Drosophila melanogaster Dmel\CG5196, Palmitoyltransferase

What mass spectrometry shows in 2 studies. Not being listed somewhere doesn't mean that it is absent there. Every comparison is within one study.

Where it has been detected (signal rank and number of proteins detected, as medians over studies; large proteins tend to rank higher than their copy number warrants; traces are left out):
prepupa; no. 4300 of 6900 (1 study)

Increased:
Lsp2 knockdown vs control — Drosophila melanogaster prepupae — 1.6x (n=6)

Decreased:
P. entomophila infection (16 h) vs uninfected — dissected guts of adult female Drosophila melanogaster — 1.5x (n=5)